# Cell-surface glycoproteins of mock-infected human HFFF-TERT fibroblasts (90 min) (rows 1–250 of 2503)

Telomerase-immortalised human foetal foreskin fibroblasts (HFFF-TERTs) were mock-infected, and their surface sialylated glycoproteins were labelled with aminooxy-biotin after mild periodate oxidation. The labelled proteins were captured on streptavidin beads and quantified by tandem mass tag mass spectrometry. The sample serves as an uninfected baseline for a vaccinia virus time course.

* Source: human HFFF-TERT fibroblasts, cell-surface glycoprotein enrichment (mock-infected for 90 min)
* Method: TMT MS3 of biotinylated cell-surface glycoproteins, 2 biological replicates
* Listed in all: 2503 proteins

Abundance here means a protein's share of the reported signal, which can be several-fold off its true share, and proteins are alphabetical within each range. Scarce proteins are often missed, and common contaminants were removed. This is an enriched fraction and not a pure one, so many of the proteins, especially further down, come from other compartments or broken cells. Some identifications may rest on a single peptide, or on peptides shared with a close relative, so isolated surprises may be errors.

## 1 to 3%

| gene name | protein name | annotated in |
| --- | --- | --- |
| ALCAM | CD166 antigen | cell membrane and cell projection |
| ANPEP | Aminopeptidase N | cell membrane |
| CD44 | CD44 antigen | cell membrane and cell projection |
| CSPG4 | Chondroitin sulfate proteoglycan 4 | cell membrane and apical cell membrane |
| EGFR | Epidermal growth factor receptor | cell membrane and endoplasmic reticulum |
| ITGA1 | Integrin alpha-1 | membrane |
| ITGAV | Integrin alpha-V | cell membrane and cell junction |
| ITGB1 | Integrin beta-1 | cell membrane and cell projection |
| LRP1 | Prolow-density lipoprotein receptor-related protein 1 | cell membrane and membrane |
| PDGFRB | Platelet-derived growth factor receptor beta | cell membrane and cytoplasmic vesicle |
| PTK7 | Inactive tyrosine-protein kinase 7 | membrane and cell junction |

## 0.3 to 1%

| gene name | protein name | annotated in |
| --- | --- | --- |
| ABCC1 | Multidrug resistance-associated protein 1 | cell membrane and basolateral cell membrane |
| ABCC4 | ATP-binding cassette sub-family C member 4 | basolateral cell membrane and apical cell membrane |
| ACTC1 | Actin, alpha cardiac muscle 1 | cytoplasm and cytoskeleton |
| AHNAK | Neuroblast differentiation-associated protein AHNAK | nucleus |
| ANO6 | Anoctamin-6 | cell membrane |
| ANXA2P2 | Putative annexin A2-like protein | secreted and extracellular space |
| ATP1B3 | Sodium/potassium-transporting ATPase subunit beta-3 | apical cell membrane and basolateral cell membrane |
| BSG | Basigin | melanosome and cell membrane |
| CD109 | CD109 antigen | cell membrane |
| CD248 | Endosialin | membrane |
| DAG1 | Dystroglycan 1 | secreted and extracellular space |
| DCHS1 | Protocadherin-16 | cell membrane |
| DDR2 | Discoidin domain-containing receptor 2 | cell membrane |
| DPP4 | Dipeptidyl peptidase 4 | secreted and cell membrane |
| ECE1 | Endothelin-converting enzyme 1 | cell membrane |
| ENG | Endoglin | cell membrane |
| ENPP1 | Ectonucleotide pyrophosphatase/phosphodiesterase family member 1 | cell membrane and basolateral cell membrane |
| EPHA2 | Ephrin type-A receptor 2 | cell membrane and cell projection |
| EPHB2 | Ephrin type-B receptor 2 | cell membrane and cell projection |
| FAP | Prolyl endopeptidase FAP | cell surface and cell membrane |
| FAT1 | Protocadherin Fat 1 | cell membrane and nucleus |
| FBLN1 | Fibulin-1 | secreted and extracellular space |
| FBLN2 | Fibulin-2 | secreted and extracellular space |
| FLNA | Filamin-A | cytoplasm and cell cortex |
| FN1 | Fibronectin | secreted and extracellular space |
| HLA-A | HLA class I histocompatibility antigen, A alpha chain | cell membrane and endoplasmic reticulum |
| ICAM1 | Intercellular adhesion molecule 1 | membrane |
| ITGA11 | Integrin alpha-11 | membrane |
| ITGA2 | Integrin alpha-2 | membrane |
| ITGA3 | Integrin alpha-3 | cell membrane and cell projection |
| ITGA4 | Integrin alpha-4 | membrane |
| ITGA5 | Integrin alpha-5 | cell membrane and cell junction |
| ITGB3 | Integrin beta-3 | cell membrane and cell projection |
| JAG1 | Protein jagged-1 | membrane and cell membrane |
| L1CAM | Neural cell adhesion molecule L1 | cell membrane and cell projection |
| LDLR | Low-density lipoprotein receptor | cell membrane and membrane |
| MCAM | Cell surface glycoprotein MUC18 | membrane |
| MET | Hepatocyte growth factor receptor | membrane and secreted |
| MME | Neprilysin | cell membrane |
| MMP14 | Matrix metalloproteinase-14 | cell membrane and melanosome |
| MRC2 | C-type mannose receptor 2 | membrane |
| MYOF | Myoferlin | cell membrane and nucleus |
| NECTIN3 | Nectin-3 | cell membrane and postsynaptic cell membrane |
| NPTN | Neuroplastin | cell membrane and postsynaptic density |
| NRP1 | Neuropilin-1 | secreted and mitochondrion |
| PCCA | Propionyl-CoA carboxylase alpha chain, mitochondrial | mitochondrion |
| PDGFRA | Platelet-derived growth factor receptor alpha | cell membrane and cell projection |
| PLXNA1 | Plexin-A1 | cell membrane |
| PLXNB2 | Plexin-B2 | cell membrane |
| PLXND1 | Plexin-D1 | cell membrane and cell projection |
| PTPRG | Receptor-type tyrosine-protein phosphatase gamma | membrane |
| PTPRM | Receptor-type tyrosine-protein phosphatase mu | cell membrane |
| ROBO1 | Roundabout homolog 1 | cell membrane and cell projection |
| ROBO2 | Roundabout homolog 2 | membrane |
| SLC12A2 | Solute carrier family 12 member 2 | basolateral cell membrane |
| SLC3A2 | Amino acid transporter heavy chain SLC3A2 | apical cell membrane and cell membrane |
| SLC44A2 | Choline transporter-like protein 2 | cell membrane and mitochondrion |
| TFRC | Transferrin receptor protein 1 | cell membrane and melanosome |
| THBS1 | Thrombospondin-1 | secreted and cell surface |
| TRHDE | Thyrotropin-releasing hormone-degrading ectoenzyme | membrane |
| TUBA1B | Tubulin alpha-1B chain | cytoplasm and cytoskeleton |
| VASN | Vasorin | membrane and secreted |

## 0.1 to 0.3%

| gene | name | annotated in |
| --- | --- | --- |
| ABCC3 | ATP-binding cassette sub-family C member 3 | basolateral cell membrane and basal cell membrane |
| ACACB | Acetyl-CoA carboxylase 2 | mitochondrion |
| ACE | Angiotensin-converting enzyme | cell membrane and cytoplasm |
| ACTB | Actin, cytoplasmic 1 | cytoplasm and cytoskeleton |
| ADAM10 | Disintegrin and metalloproteinase domain-containing protein 10 | cell membrane and Golgi |
| ADAM17 | Disintegrin and metalloproteinase domain-containing protein 17 | cell membrane |
| ADAM9 | Disintegrin and metalloproteinase domain-containing protein 9 | cell membrane and secreted |
| ADCY9 | Adenylate cyclase type 9 | cell membrane |
| ADGRA2 | Adhesion G protein-coupled receptor A2 | cell membrane and cell projection |
| ADGRE5 | Adhesion G protein-coupled receptor E5 | cell membrane and secreted |
| AMIGO2 | Amphoterin-induced protein 2 | cell membrane and nucleus |
| ANTXR1 | Anthrax toxin receptor 1 | cell membrane and cell projection |
| ANXA6 | Annexin A6 | cytoplasm and melanosome |
| APP | Amyloid-beta precursor protein | cell membrane and membrane |
| ATP13A3 | Polyamine-transporting ATPase 13A3 | recycling endosome membrane and early endosome membrane |
| ATP1A1 | Sodium/potassium-transporting ATPase subunit alpha-1 | cell membrane and basolateral cell membrane |
| ATP1A3 | Sodium/potassium-transporting ATPase subunit alpha-3 | cell membrane |
| ATP1B1 | Sodium/potassium-transporting ATPase subunit beta-1 | cell membrane and apical cell membrane |
| ATP2B1 | Plasma membrane calcium-transporting ATPase 1 | cell membrane and basolateral cell membrane |
| ATP2B4 | Plasma membrane calcium-transporting ATPase 4 | cell membrane and cell projection |
| ATRN | Attractin | cell membrane and secreted |
| AXL | Tyrosine-protein kinase receptor UFO | cell membrane |
| BCAM | Basal cell adhesion molecule | cell membrane |
| BMPR2 | Bone morphogenetic protein receptor type-2 | cell membrane |
| CACNA2D1 | Voltage-dependent calcium channel subunit alpha-2/delta-1 | membrane and cell membrane |
| CAND1 | Cullin-associated NEDD8-dissociated protein 1 | cytoplasm and nucleus |
| CD276 | CD276 antigen | membrane |
| CD46 | Membrane cofactor protein | cytoplasmic vesicle and secretory vesicle |
| CD47 | Leukocyte surface antigen CD47 | cell membrane |
| CD55 | Complement decay-accelerating factor | cell membrane and secreted |
| CD58 | Lymphocyte function-associated antigen 3 | cell membrane |
| CD59 | CD59 glycoprotein | cell membrane and secreted |
| CD63 | CD63 antigen | cell membrane and lysosome |
| CD82 | CD82 antigen | cell membrane and cytoplasmic vesicle |
| CD99 | CD99 antigen | membrane |
| CDH11 | Cadherin-11 | cell membrane |
| CDH13 | Cadherin-13 | cell membrane and cytoplasm |
| CDH2 | Cadherin-2 | cell membrane and sarcolemma |
| CDH6 | Cadherin-6 | cell membrane |
| CEMIP2 | Cell surface hyaluronidase CEMIP2 | cell membrane |
| CHRM2 | Muscarinic acetylcholine receptor M2 | cell membrane and postsynaptic cell membrane |
| CLMP | CXADR-like membrane protein | cell junction and tight junction |
| COL1A1 | Collagen alpha-1(I) chain | secreted and extracellular space |
| COL1A2 | Collagen alpha-2(I) chain | secreted and extracellular space |
| COL6A3 | Collagen alpha-3(VI) chain | secreted and extracellular space |
| CRIM1 | Cysteine-rich motor neuron 1 protein | secreted and cell membrane |
| DCBLD1 | Discoidin, CUB and LCCL domain-containing protein 1 | membrane |
| DCBLD2 | Discoidin, CUB and LCCL domain-containing protein 2 | membrane |
| DSP | Desmoplakin | cell junction and desmosome |
| EEF1A1P5 | Putative elongation factor 1-alpha-like 3 | cytoplasm |
| EEF1A2 | Elongation factor 1-alpha 2 | endoplasmic reticulum |
| EEF2 | Elongation factor 2 | cytoplasm and nucleus |
| EFNB2 | Ephrin-B2 | cell membrane and cell junction |
| ENO1 | Alpha-enolase | cytoplasm and cell membrane |
| EPHA5 | Ephrin type-A receptor 5 | cell membrane and cell projection |
| EPHB3 | Ephrin type-B receptor 3 | cell membrane and cell projection |
| EPHB4 | Ephrin type-B receptor 4 | cell membrane |
| ERBB2 | Receptor tyrosine-protein kinase erbB-2 | cell membrane and cell projection |
| F3 | Tissue factor | membrane and secreted |
| FAM234A | Protein FAM234A | membrane |
| FAS | Tumor necrosis factor receptor superfamily member 6 | cell membrane and membrane raft |
| FASN | Fatty acid synthase | cytoplasm and melanosome |
| FAT4 | Protocadherin Fat 4 | membrane |
| FGFR1 | Fibroblast growth factor receptor 1 | cell membrane and nucleus |
| FLNC | Filamin-C | cytoplasm and membrane |
| FLRT3 | Leucine-rich repeat transmembrane protein FLRT3 | cell membrane and presynaptic cell membrane |
| FLT1 | Vascular endothelial growth factor receptor 1 | cell membrane and endosome |
| FZD1 | Frizzled-1 | cell membrane |
| FZD2 | Frizzled-2 | membrane and cell membrane |
| FZD7 | Frizzled-7 | cell membrane and endosome membrane |
| GNAI2 | Guanine nucleotide-binding protein G(i) subunit alpha-2 | cytoplasm and cytoskeleton |
| GPNMB | Transmembrane glycoprotein NMB | cell membrane and melanosome membrane |
| GPR176 | G-protein coupled receptor 176 | cell membrane |
| HSP90AA1 | Heat shock protein HSP 90-alpha | nucleus and cytoplasm |
| HSPA5 | Endoplasmic reticulum chaperone BiP | endoplasmic reticulum and melanosome |
| HSPA8 | Heat shock cognate 71 kDa protein | cytoplasm and melanosome |
| ICAM5 | Intercellular adhesion molecule 5 | membrane |
| IGDCC4 | Immunoglobulin superfamily DCC subclass member 4 | cell membrane |
| IGF1R | Insulin-like growth factor 1 receptor | cell membrane |
| IGF2R | Cation-independent mannose-6-phosphate receptor | Golgi and endosome membrane |
| IGSF8 | Immunoglobulin superfamily member 8 | cell membrane |
| IL6ST | Interleukin-6 receptor subunit beta | cell membrane and secreted |
| INSR | Insulin receptor | cell membrane and late endosome |
| IPO5 | Importin-5 | cytoplasm and nucleus |
| ITGA6 | Integrin alpha-6 | cell membrane |
| ITGA8 | Integrin alpha-8 | membrane and cell membrane |
| ITGB5 | Integrin beta-5 | cell membrane |
| JAM3 | Junctional adhesion molecule C | cell membrane and cell junction |
| KIRREL1 | Kin of IRRE-like protein 1 | cell membrane |
| KIT | Mast/stem cell growth factor receptor Kit | cell membrane and cytoplasm |
| KPNB1 | Importin subunit beta-1 | cytoplasm and nucleus |
| LAYN | Layilin | membrane |
| LDHA | L-lactate dehydrogenase A chain | cytoplasm |
| LGALS1 | Galectin-1 | secreted and extracellular space |
| LNPEP | Leucyl-cystinyl aminopeptidase | cell membrane and secreted |
| LPAR1 | Lysophosphatidic acid receptor 1 | cell surface and cell membrane |
| LRP6 | Low-density lipoprotein receptor-related protein 6 | cell membrane and endoplasmic reticulum |
| LRRC15 | Leucine-rich repeat-containing protein 15 | cell membrane |
| MCCC1 | Methylcrotonoyl-CoA carboxylase subunit alpha, mitochondrial | mitochondrion |
| MFGE8 | Lactadherin | membrane and secreted |
| MOXD1 | DBH-like monooxygenase protein 1 | endoplasmic reticulum |
| MXRA8 | Matrix remodeling-associated protein 8 | cell membrane and cell junction |
| NCAM2 | Neural cell adhesion molecule 2 | cell membrane |
| NECTIN2 | Nectin-2 | cell membrane |
| NEGR1 | Neuronal growth regulator 1 | cell membrane |
| NEO1 | Neogenin | cell membrane |
| NFASC | Neurofascin | cell membrane and cell junction |
| NIBAN2 | Protein Niban 2 | cytoplasm and cytosol |
| NLGN1 | Neuroligin-1 | cell membrane and postsynaptic density |
| NOTCH2 | Neurogenic locus notch homolog protein 2 | cell membrane and nucleus |
| NRP2 | Neuropilin-2 | membrane and secreted |
| P4HB | Protein disulfide-isomerase | endoplasmic reticulum and melanosome |
| PCDH18 | Protocadherin-18 | cell membrane |
| PCDHGC3 | Protocadherin gamma-C3 | cell membrane |
| PDIA3 | Protein disulfide-isomerase A3 | endoplasmic reticulum and melanosome |
| PEAR1 | Platelet endothelial aggregation receptor 1 | cell membrane and cell projection |
| PIEZO1 | Piezo-type mechanosensitive ion channel component 1 | endoplasmic reticulum and cell membrane |
| PKM | Pyruvate kinase PKM | cytoplasm and nucleus |
| PLXNA2 | Plexin-A2 | cell membrane |
| PLXNA3 | Plexin-A3 | cell membrane |
| PPIA | Peptidyl-prolyl cis-trans isomerase A | cytoplasm and secreted |
| PRKDC | DNA-dependent protein kinase catalytic subunit | nucleus and nucleolus |
| PTPRA | Receptor-type tyrosine-protein phosphatase alpha | cell membrane and cell junction |
| PTPRF | Receptor-type tyrosine-protein phosphatase F | membrane |
| PTPRJ | Receptor-type tyrosine-protein phosphatase eta | cell membrane and cell projection |
| PTPRK | Receptor-type tyrosine-protein phosphatase kappa | cell junction and adherens junction |
| PTPRS | Receptor-type tyrosine-protein phosphatase S | cell membrane and cell projection |
| PVR | Poliovirus receptor | cell membrane and secreted |
| RECK | Reversion-inducing cysteine-rich protein with Kazal motifs | cell membrane |
| ROR1 | Inactive tyrosine-protein kinase transmembrane receptor ROR1 | membrane and cell projection |
| SCARF2 | Scavenger receptor class F member 2 | membrane |
| SIRPA | Tyrosine-protein phosphatase non-receptor type substrate 1 | membrane |
| SLC12A4 | Solute carrier family 12 member 4 | cell membrane |
| SLC12A6 | Solute carrier family 12 member 6 | cell membrane and basolateral cell membrane |
| SLC1A4 | Neutral amino acid transporter A | membrane and melanosome |
| SLC1A5 | Neutral amino acid transporter B(0) | cell membrane and melanosome |
| SLC2A3 | Solute carrier family 2, facilitated glucose transporter member 3 | cell membrane and perikaryon |
| SLC30A1 | Proton-coupled zinc antiporter SLC30A1 | cell membrane and basolateral cell membrane |
| SLC4A2 | Anion exchange protein 2 | apical cell membrane and basolateral cell membrane |
| SLC4A7 | Sodium bicarbonate cotransporter 3 | basolateral cell membrane and apical cell membrane |
| SLC6A6 | Sodium- and chloride-dependent taurine transporter | cell membrane |
| SLC6A9 | Sodium- and chloride-dependent glycine transporter 1 | cell membrane |
| SLC8A1 | Sodium/calcium exchanger 1 | cell membrane |
| SLC9A1 | Sodium/hydrogen exchanger 1 | cell membrane and basolateral cell membrane |
| SUSD5 | Sushi domain-containing protein 5 | membrane |
| TAGLN | Transgelin | cytoplasm |
| TENM3 | Teneurin-3 | cell membrane and cell projection |
| TGFBR2 | TGF-beta receptor type-2 | cell membrane and membrane raft |
| THY1 | Thy-1 membrane glycoprotein | cell membrane |
| TKT | Transketolase |  |
| TLN1 | Talin-1 | cell projection and ruffle membrane |
| TMEM119 | Transmembrane protein 119 | cell membrane and cytoplasm |
| TMEM30A | Cell cycle control protein 50A | membrane and cell membrane |
| TNC | Tenascin | secreted and extracellular space |
| TNFRSF11B | Tumor necrosis factor receptor superfamily member 11B | secreted |
| TPBG | Trophoblast glycoprotein | cell membrane |
| TUBB3 | Tubulin beta-3 chain | cytoplasm and cytoskeleton |
| UBC | Polyubiquitin-C | cytoplasm and nucleus |
| UCHL1 | Ubiquitin carboxyl-terminal hydrolase isozyme L1 | cytoplasm and endoplasmic reticulum |
| UNC5B | Netrin receptor UNC5B | cell membrane and membrane raft |
| VCL | Vinculin | cell membrane and cell junction |
| WDR1 | WD repeat-containing protein 1 | cytoplasm and cytoskeleton |

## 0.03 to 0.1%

| gene name | name | annotated in |
| --- | --- | --- |
| ACTN1 | Alpha-actinin-1 | cytoplasm and cytoskeleton |
| ANTXR2 | Anthrax toxin receptor 2 | cell membrane and endoplasmic reticulum |
| F2R | Proteinase-activated receptor 1 | cell membrane |
| GAPDH | Glyceraldehyde-3-phosphate dehydrogenase | cytoplasm and cytosol |
| MPZL1 | Myelin protein zero-like protein 1 | membrane |
| MXRA5 | Matrix-remodeling-associated protein 5 | secreted |
| NT5E | 5'-nucleotidase | cell membrane |
| PRNP | Major prion protein | cell membrane and Golgi |
| RFTN1 | Raftlin | cell membrane and cytoplasm |
| SERINC3 | Serine incorporator 3 | cell membrane and Golgi |
| SFRP1 | Secreted frizzled-related protein 1 | secreted |
| SLC2A1 | Solute carrier family 2, facilitated glucose transporter member 1 | cell membrane and melanosome |
| SLC31A1 | High affinity copper uptake protein 1 | cell membrane and early endosome membrane |
| SLC38A1 | Sodium-coupled neutral amino acid symporter 1 | cell membrane |
| SLC38A2 | Sodium-coupled neutral amino acid symporter 2 | cell membrane |

Integrins (ITGB1, ITGA1, ITGAV), CD44, ALCAM and growth factor receptors such as PDGFRB and EGFR lead the list, as expected for the surface of adherent fibroblasts. Fibroblast markers including FAP, DDR2 and PDGFRA are also well represented. Some intracellular proteins such as filamin-A are also recovered, because the capture of biotinylated proteins is not completely selective.